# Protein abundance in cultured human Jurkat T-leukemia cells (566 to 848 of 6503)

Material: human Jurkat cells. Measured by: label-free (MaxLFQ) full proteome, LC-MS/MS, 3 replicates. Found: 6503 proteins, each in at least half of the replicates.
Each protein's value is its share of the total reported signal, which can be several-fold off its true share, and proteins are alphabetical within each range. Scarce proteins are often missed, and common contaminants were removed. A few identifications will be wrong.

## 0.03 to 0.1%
gene,accession,protein_name
ACAT1,P24752,"Acetyl-CoA acetyltransferase, mitochondrial"
ACIN1,Q9UKV3,Apoptotic chromatin condensation inducer in the nucleus
ACTR3,P61158,Actin-related protein 3
AIFM1,O95831,"Apoptosis-inducing factor 1, mitochondrial"
ALDH18A1,P54886,Delta-1-pyrroline-5-carboxylate synthase
ANXA5,P08758,Annexin A5
ARPC2,O15144,Actin-related protein 2/3 complex subunit 2
ATP5PD,O75947,"ATP synthase peripheral stalk subunit d, mitochondrial"
ATP5PO,P48047,"ATP synthase peripheral stalk subunit OSCP, mitochondrial"
ATXN2L,Q8WWM7,Ataxin-2-like protein
BCAP31,P51572,B-cell receptor-associated protein 31
BCLAF1,Q9NYF8,Bcl-2-associated transcription factor 1
BTF3,P20290,Transcription factor BTF3
BZW1,Q7L1Q6,eIF5-mimic protein 2
CDC37,Q16543,Hsp90 co-chaperone Cdc37
CSNK2A1/CSNK2A3,P68400,Casein kinase II subunit alpha
DBI,P07108,Acyl-CoA-binding protein
DCTN1,Q14203,Dynactin subunit 1
DDOST,P39656,Dolichyl-diphosphooligosaccharide--protein glycosyltransferase 48 kDa subunit
DNAJA1,P31689,DnaJ homolog subfamily A member 1
DNAJC7,Q99615,DnaJ homolog subfamily C member 7
DSTN,P60981,Destrin
EIF3D,O15371,Eukaryotic translation initiation factor 3 subunit D
EIF3E,P60228,Eukaryotic translation initiation factor 3 subunit E
EIF3H,O15372,Eukaryotic translation initiation factor 3 subunit H
EIF3I,Q13347,Eukaryotic translation initiation factor 3 subunit I
EIF4H,Q15056,Eukaryotic translation initiation factor 4H
ELMO1,Q92556,Engulfment and cell motility protein 1
ERP29,P30040,Endoplasmic reticulum resident protein 29
FBL,P22087,rRNA 2'-O-methyltransferase fibrillarin
GFPT1,Q06210,Glutamine--fructose-6-phosphate aminotransferase [isomerizing] 1
GLRX3,O76003,Glutaredoxin-3
GMFG,O60234,Glia maturation factor gamma
GSPT1,P15170,Eukaryotic peptide chain release factor GTP-binding subunit ERF3A
HDGF,P51858,Hepatoma-derived growth factor
HNRNPDL,O14979,Heterogeneous nuclear ribonucleoprotein D-like
HPRT1,P00492,Hypoxanthine-guanine phosphoribosyltransferase
LARP1,Q6PKG0,La-related protein 1
LCK,P06239,Tyrosine-protein kinase Lck
LTA4H,P09960,Leukotriene A-4 hydrolase
MTA2,O94776,Metastasis-associated protein MTA2
MTPN,P58546,Myotrophin
NAMPT,P43490,Nicotinamide phosphoribosyltransferase
NOP2,P46087,28S rRNA (cytosine(4447)-C(5))-methyltransferase
NUDT5,Q9UKK9,ADP-sugar pyrophosphatase
NUP210,Q8TEM1,Nuclear pore membrane glycoprotein 210
NUP50,Q9UKX7,Nuclear pore complex protein Nup50
OXCT1,P55809,"Succinyl-CoA:3-ketoacid coenzyme A transferase 1, mitochondrial"
PAFAH1B3,Q15102,Platelet-activating factor acetylhydrolase IB subunit alpha1
PPP2CA,P67775,Serine/threonine-protein phosphatase 2A catalytic subunit alpha isoform
PRDX6,P30041,Peroxiredoxin-6
PRPF6,O94906,Pre-mRNA-processing factor 6
PRPS2,P11908,Ribose-phosphate pyrophosphokinase 2
PSMB1,P20618,Proteasome subunit beta type-1
PSMC5,P62195,26S proteasome regulatory subunit 8
PSMD12,O00232,26S proteasome non-ATPase regulatory subunit 12
PSMD6,Q15008,26S proteasome non-ATPase regulatory subunit 6
QARS1,P47897,Glutamine--tRNA ligase
RBM8A,Q9Y5S9,RNA-binding protein 8A
RHOA,P61586,Transforming protein RhoA
RNASEH2B,Q5TBB1,Ribonuclease H2 subunit B
RNF213,Q63HN8,E3 ubiquitin-protein ligase RNF213
RNH1,P13489,Ribonuclease inhibitor
RPL10,P27635,Large ribosomal subunit protein uL16
RPL36AL,Q969Q0,Ribosomal protein eL42-like
RPL38,P63173,Large ribosomal subunit protein eL38
SAP18,O00422,Histone deacetylase complex subunit SAP18
SF3A3,Q12874,Splicing factor 3A subunit 3
SH3BGRL3,Q9H299,SH3 domain-binding glutamic acid-rich-like protein 3
SMCHD1,A6NHR9,Structural maintenance of chromosomes flexible hinge domain-containing protein 1
SNRPA1,P09661,U2 small nuclear ribonucleoprotein A'
TBCB,Q99426,Tubulin-folding cofactor B
TCOF1,Q13428,Treacle protein
TLN2,Q9Y4G6,Talin-2
TMSB10,P63313,Thymosin beta-10
TNPO1,Q92973,Transportin-1
TRA2B,P62995,Transformer-2 protein homolog beta
U2AF1,Q01081,Splicing factor U2AF 35 kDa subunit
UBE2V2,Q15819,Ubiquitin-conjugating enzyme E2 variant 2
USO1,O60763,General vesicular transport factor p115
VAPA,Q9P0L0,Vesicle-associated membrane protein-associated protein A
VARS1,P26640,Valine--tRNA ligase
ZAP70,P43403,Tyrosine-protein kinase ZAP-70

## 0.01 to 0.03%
gene_name,protein_id,protein
ACO1,P21399,Cytoplasmic aconitate hydratase
ACTR1A,P61163,Alpha-centractin
ACTR2,P61160,Actin-related protein 2
ADSL,P30566,Adenylosuccinate lyase
AIP,O00170,AH receptor-interacting protein
ALDH9A1,P49189,4-trimethylaminobutyraldehyde dehydrogenase
ANP32E,Q9BTT0,Acidic leucine-rich nuclear phosphoprotein 32 family member E
ANXA7,P20073,Annexin A7
APEH,P13798,Acylamino-acid-releasing enzyme
API5,Q9BZZ5,Apoptosis inhibitor 5
ARCN1,P48444,Coatomer subunit delta
ARHGEF1,Q92888,Rho guanine nucleotide exchange factor 1
ARHGEF2,Q92974,Rho guanine nucleotide exchange factor 2
ATP5MG,O75964,"ATP synthase F(0) complex subunit g, mitochondrial"
ATP6V1B2,P21281,"V-type proton ATPase subunit B, brain isoform"
BAZ1B,Q9UIG0,Tyrosine-protein kinase BAZ1B
BLMH,Q13867,Bleomycin hydrolase
BOLA2,Q9H3K6,BolA-like protein 2
BZW2,Q9Y6E2,eIF5-mimic protein 1
CALU,O43852,Calumenin
CAMK4,Q16566,Calcium/calmodulin-dependent protein kinase type IV
CARS1,P49589,"Cysteine--tRNA ligase, cytoplasmic"
CBX5,P45973,Chromobox protein homolog 5
CCDC186,Q7Z3E2,Coiled-coil domain-containing protein 186
CD99,P14209,CD99 antigen
CDV3,Q9UKY7,Protein CDV3 homolog
CHCHD3,Q9NX63,MICOS complex subunit MIC19
CLINT1,Q14677,Clathrin interactor 1
CNOT1,A5YKK6,CCR4-NOT transcription complex subunit 1
COPB1,P53618,Coatomer subunit beta
COPG1,Q9Y678,Coatomer subunit gamma-1
COPS4,Q9BT78,COP9 signalosome complex subunit 4
COX5A,P20674,"Cytochrome c oxidase subunit 5A, mitochondrial"
COX5B,P10606,"Cytochrome c oxidase subunit 5B, mitochondrial"
CPSF6,Q16630,Cleavage and polyadenylation specificity factor subunit 6
CRYZ,Q08257,Quinone oxidoreductase
CSK,P41240,Tyrosine-protein kinase CSK
CTSD,P07339,Cathepsin D
CYB5B,O43169,Cytochrome b5 type B
CYRIB,Q9NUQ9,CYFIP-related Rac1 interactor B
DBNL,Q9UJU6,Drebrin-like protein
DDX18,Q9NVP1,ATP-dependent RNA helicase DDX18
DDX24,Q9GZR7,ATP-dependent RNA helicase DDX24
DDX6,P26196,Probable ATP-dependent RNA helicase DDX6
DEK,P35659,Protein DEK
DKC1,O60832,H/ACA ribonucleoprotein complex subunit DKC1
DLD,P09622,"Dihydrolipoyl dehydrogenase, mitochondrial"
DNAJA2,O60884,DnaJ homolog subfamily A member 2
DNAJB1,P25685,DnaJ homolog subfamily B member 1
DNAJC8,O75937,DnaJ homolog subfamily C member 8
DNM2,P50570,Dynamin-2
DYNC1I2,Q13409,Cytoplasmic dynein 1 intermediate chain 2
EDF1,O60869,Endothelial differentiation-related factor 1
EIF3J,O75822,Eukaryotic translation initiation factor 3 subunit J
EIF3M,Q7L2H7,Eukaryotic translation initiation factor 3 subunit M
EIF4A2,Q14240,Eukaryotic initiation factor 4A-II
EIF4G2,P78344,Eukaryotic translation initiation factor 4 gamma 2
EIF5,P55010,Eukaryotic translation initiation factor 5
EIF6,P56537,Eukaryotic translation initiation factor 6
ELOC,Q15369,Elongin-C
EPB41L2,O43491,Band 4.1-like protein 2
ETF1,P62495,Eukaryotic peptide chain release factor subunit 1
ETFB,P38117,Electron transfer flavoprotein subunit beta
FARSA,Q9Y285,Phenylalanine--tRNA ligase alpha subunit
FKBP1A,P62942,Peptidyl-prolyl cis-trans isomerase FKBP1A
FKBP3,Q00688,Peptidyl-prolyl cis-trans isomerase FKBP3
FLNA,P21333,Filamin-A
FNBP1,Q96RU3,Formin-binding protein 1
FUS,P35637,RNA-binding protein FUS
G3BP2,Q9UN86,Ras GTPase-activating protein-binding protein 2
GCN1,Q92616,Stalled ribosome sensor GCN1
GNB1,P62873,Guanine nucleotide-binding protein G(I)/G(S)/G(T) subunit beta-1
GRB2,P62993,Growth factor receptor-bound protein 2
GSTM3,P21266,Glutathione S-transferase Mu 3
GTPBP4,Q9BZE4,GTP-binding protein 4
HADH,Q16836,"Hydroxyacyl-coenzyme A dehydrogenase, mitochondrial"
HADHB,P55084,"Trifunctional enzyme subunit beta, mitochondrial"
HDAC1,Q13547,Histone deacetylase 1
HEATR1,Q9H583,HEAT repeat-containing protein 1
HK1,P19367,Hexokinase-1
HNRNPUL1,Q9BUJ2,Heterogeneous nuclear ribonucleoprotein U-like protein 1
HSPA4L,O95757,Heat shock 70 kDa protein 4L
IDH3A,P50213,"Isocitrate dehydrogenase [NAD] subunit alpha, mitochondrial"
IDH3B,O43837,"Isocitrate dehydrogenase [NAD] subunit beta, mitochondrial"
IDI1,Q13907,Isopentenyl-diphosphate Delta-isomerase 1
KIF11,P52732,Kinesin-like protein KIF11
KPNA2,P52292,Importin subunit alpha-1
LIG1,P18858,DNA ligase 1
LMAN1,P49257,Protein ERGIC-53
LRRFIP1,Q32MZ4,Leucine-rich repeat flightless-interacting protein 1
LSS,P48449,Lanosterol synthase
LUC7L3,O95232,Luc7-like protein 3
MAGOHB,Q96A72,Protein mago nashi homolog 2
MANF,P55145,Mesencephalic astrocyte-derived neurotrophic factor
MARS1,P56192,"Methionine--tRNA ligase, cytoplasmic"
MRPL12,P52815,Large ribosomal subunit protein bL12m
MTDH,Q86UE4,Protein LYRIC
MTREX,P42285,Exosome RNA helicase MTR4
MYO18A,Q92614,Unconventional myosin-XVIIIa
MYO1G,B0I1T2,Unconventional myosin-Ig
MZB1,Q8WU39,Marginal zone B- and B1-cell-specific protein
NARS1,O43776,"Asparagine--tRNA ligase, cytoplasmic"
NCAPD2,Q15021,Condensin complex subunit 1
NCAPG,Q9BPX3,Condensin complex subunit 3
NPLOC4,Q8TAT6,Nuclear protein localization protein 4 homolog
NUDT21,O43809,Cleavage and polyadenylation specificity factor subunit 5
OXSR1,O95747,Serine/threonine-protein kinase OSR1
PABPN1/BCL2L2,Q86U42,Polyadenylate-binding protein 2
PAFAH1B1,P43034,Platelet-activating factor acetylhydrolase IB subunit beta
PCNP,Q8WW12,PEST proteolytic signal-containing nuclear protein
PDCD5,O14737,Programmed cell death protein 5
PDLIM1,O00151,PDZ and LIM domain protein 1
PDS5A,Q29RF7,Sister chromatid cohesion protein PDS5 homolog A
PDS5B,Q9NTI5,Sister chromatid cohesion protein PDS5 homolog B
PFAS,O15067,Phosphoribosylformylglycinamidine synthase
PFDN1,O60925,Prefoldin subunit 1
PFDN2,Q9UHV9,Prefoldin subunit 2
PFDN5,Q99471,Prefoldin subunit 5
PFDN6,O15212,Prefoldin subunit 6
PGM1,P36871,Phosphoglucomutase-1
PGM2,Q96G03,Phosphopentomutase
PHF6,Q8IWS0,PHD finger protein 6
PLA2G15,Q8NCC3,Lysosomal phospholipase A and acyltransferase
POLD1,P28340,DNA polymerase delta catalytic subunit
PPA2,Q9H2U2,"Inorganic pyrophosphatase 2, mitochondrial"
PPP2R2A,P63151,Serine/threonine-protein phosphatase 2A 55 kDa regulatory subunit B alpha isoform
PRDX5,P30044,"Peroxiredoxin-5, mitochondrial"
PRMT1,Q99873,Protein arginine N-methyltransferase 1
PRMT5,O14744,Protein arginine N-methyltransferase 5
PSMB2,P49721,Proteasome subunit beta type-2
PSMB4,P28070,Proteasome subunit beta type-4
PSMC1,P62191,26S proteasome regulatory subunit 4
PSMC4,P43686,26S proteasome regulatory subunit 6B
PSMC6,P62333,26S proteasome regulatory subunit 10B
PSMD10,O75832,26S proteasome non-ATPase regulatory subunit 10
PSMD4,P55036,26S proteasome non-ATPase regulatory subunit 4
PSMD7,P51665,26S proteasome non-ATPase regulatory subunit 7
PSME2,Q9UL46,Proteasome activator complex subunit 2
PSME3,P61289,Proteasome activator complex subunit 3
PYCR2,Q96C36,Pyrroline-5-carboxylate reductase 2
RAB10,P61026,Ras-related protein Rab-10
RAB14,P61106,Ras-related protein Rab-14
RAB8A,P61006,Ras-related protein Rab-8A
RAC2,P15153,Ras-related C3 botulinum toxin substrate 2
RAD23A,P54725,UV excision repair protein RAD23 homolog A
RANGAP1,P46060,Ran GTPase-activating protein 1
RB1,P06400,Retinoblastoma-associated protein
RBM14,Q96PK6,RNA-binding protein 14
RBM39,Q14498,RNA-binding protein 39
RCC1,P18754,Regulator of chromosome condensation
RNASEH2A,O75792,Ribonuclease H2 subunit A
RPA2,P15927,Replication protein A 32 kDa subunit
RPL29,P47914,Large ribosomal subunit protein eL29
RPS24,P62847,Small ribosomal subunit protein eS24
RPS27L,Q71UM5,Ribosomal protein eS27-like
RRM1,P23921,Ribonucleoside-diphosphate reductase large subunit
RRP12,Q5JTH9,RRP12-like protein
RTN4,Q9NQC3,Reticulon-4
SAE1,Q9UBE0,SUMO-activating enzyme subunit 1
SAR1A,Q9NR31,Small COPII coat GTPase SAR1A
SEPTIN1,Q8WYJ6,Septin-1
SEPTIN2,Q15019,Septin-2
SH3BGRL,O75368,Adapter SH3BGRL
SLC25A11,Q02978,Mitochondrial 2-oxoglutarate/malate carrier protein
SMARCA4,P51532,SWI/SNF-related matrix-associated actin-dependent regulator of chromatin subfamily A member 4
SMU1,Q2TAY7,WD40 repeat-containing protein SMU1
SNRPB/SNRPN,P14678,Small nuclear ribonucleoprotein-associated proteins B and B'
SNRPB2,P08579,U2 small nuclear ribonucleoprotein B''
SNRPD1,P62314,Small nuclear ribonucleoprotein Sm D1
SPTLC1,O15269,Serine palmitoyltransferase 1
SRI,P30626,Sorcin
SRM,P19623,Spermidine synthase
SRP54,P61011,Signal recognition particle subunit SRP54
SRSF7,Q16629,Serine/arginine-rich splicing factor 7
SRSF9,Q13242,Serine/arginine-rich splicing factor 9
STOML2,Q9UJZ1,"Stomatin-like protein 2, mitochondrial"
TARDBP,Q13148,TAR DNA-binding protein 43
TBL1XR1,Q9BZK7,F-box-like/WD repeat-containing protein TBL1XR1
TCEA1,P23193,Transcription elongation factor A protein 1
TCERG1,O14776,Transcription elongation regulator 1
THOC2,Q8NI27,THO complex subunit 2
TOR1AIP1,Q5JTV8,Torsin-1A-interacting protein 1
TPD52L2,O43399,Tumor protein D54
TRAP1,Q12931,"Heat shock protein 75 kDa, mitochondrial"
TXNDC17,Q9BRA2,Thioredoxin domain-containing protein 17
TXNDC5,Q8NBS9,Thioredoxin domain-containing protein 5
TXNL1,O43396,Thioredoxin-like protein 1
UBA2,Q9UBT2,SUMO-activating enzyme subunit 2
UBAP2L,Q14157,Ubiquitin-associated protein 2-like
UBE2I,P63279,SUMO-conjugating enzyme UBC9
UBE2L3,P68036,Ubiquitin-conjugating enzyme E2 L3
UBTF,P17480,Nucleolar transcription factor 1
UFL1,O94874,E3 UFM1-protein ligase 1
UGGT1,Q9NYU2,UDP-glucose:glycoprotein glucosyltransferase 1
USP39,Q53GS9,Ubiquitin carboxyl-terminal hydrolase 39
USP5,P45974,Ubiquitin carboxyl-terminal hydrolase 5
VBP1,P61758,Prefoldin subunit 3
WDR12,Q9GZL7,Ribosome biogenesis protein WDR12
XPNPEP1,Q9NQW7,Xaa-Pro aminopeptidase 1
ZC3HAV1,Q7Z2W4,Zinc finger CCCH-type antiviral protein 1